# Plekhm1 – Pleckstrin homology and RUN domain containing M1 in Drosophila melanogaster

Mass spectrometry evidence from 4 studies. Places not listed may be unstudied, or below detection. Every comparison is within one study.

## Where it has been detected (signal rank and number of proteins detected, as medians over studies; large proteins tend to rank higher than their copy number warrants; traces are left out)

prepupa  #1000 of 6900 (1 study)
head  #3600 of 6200 (2 studies, 2500 to 4600)
testis  #3800 of 5700 (1 study)